# Arabidopsis thaliana Protein EXORDIUM (EXO)

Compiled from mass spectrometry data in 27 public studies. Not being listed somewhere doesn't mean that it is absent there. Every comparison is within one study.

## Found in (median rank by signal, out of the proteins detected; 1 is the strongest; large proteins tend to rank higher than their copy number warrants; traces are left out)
- cultured cells: no. 700 of 3500 (3 studies, 620 to 1800)
- cell suspension culture: no. 1600 of 4800 (1 study)
- root: no. 2100 of 5700 (4 studies, 1100 to 4300)
- shoot: no. 2100 of 5200 (4 studies, 1500 to 3100)
- seedling: no. 2500 of 5000 (9 studies, middle half 2200 to 3400)
- whole plant: no. 3100 of 6500 (3 studies, 2500 to 4200)
- seed: no. 3400 of 7800 (1 study)

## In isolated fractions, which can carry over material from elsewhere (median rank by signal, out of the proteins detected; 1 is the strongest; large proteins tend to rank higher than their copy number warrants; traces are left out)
- rosette, apoplast: no. 150 of 820 (1 study)
- leaf, cell wall: no. 680 of 2300 (1 study)
- cell suspension culture, soluble fraction: no. 1100 of 6000 (1 study)
- seed, polysomes: no. 1600 of 5300 (1 study)

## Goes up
- carbon starvation vs control with carbon, in atg7 knockout — Arabidopsis thaliana plants — 1.9-fold (n=4)

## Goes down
- Cvi-0 vs Col-0, imbibed seeds, monosomal fraction — seeds of Arabidopsis thaliana accession Cvi-0 vs seeds of Arabidopsis thaliana accession Col-0 — 2-fold (n=3)
- 24 h white light vs 0 h (etiolated) — whole seedlings of Arabidopsis thaliana Col-0 grown 3 days in the dark — 2.7-fold (n=3)
- 48 h white light vs 0 h (etiolated) — whole seedlings of Arabidopsis thaliana Col-0 grown 3 days in the dark — 3.1-fold (n=3)
- 72 h white light vs 0 h (etiolated) — whole seedlings of Arabidopsis thaliana Col-0 grown 3 days in the dark — 6.3-fold (n=3)
- 96 h white light vs 0 h (etiolated) — whole seedlings of Arabidopsis thaliana Col-0 grown 3 days in the dark — 9-fold (n=3)
- proUBQ10::sfGFP-MfnG (OMY-producing) vs wild type — shoots of 14-day-old Arabidopsis thaliana seedlings grown on MS Gelzan plates — 1.6-fold (n=3)
- nitrogen starvation vs control with nitrogen — Arabidopsis thaliana Col-0 plants — 2.4-fold (n=4)
- nitrogen starvation vs control with nitrogen, in atg8 nine-gene mutant — Arabidopsis thaliana plants — quantified only in atg8 control (n=4)

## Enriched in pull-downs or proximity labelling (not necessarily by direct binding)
- AtGRP7 RNA bait pull-down vs empty beads — AtGRP7 RNA-bait pull-downs from nuclear protein extract of Arabidopsis thaliana seedlings vs empty-bead pull-downs from nuclear protein extract of Arabidopsis thaliana seedlings — 3.7-fold (n=4)
- SWI3D-YFP pull-down vs YFP-only control — anti-GFP pull-downs from three-week-old Arabidopsis thaliana plants — 2.7-fold (n=3)
- pri-miR159a stem-loop RNA pull-down vs empty beads — streptavidin bead pull-downs of nucleoplasmic extracts from aerial parts of 14-day-old Arabidopsis thaliana Col-0 plants — 4.7-fold (n=4)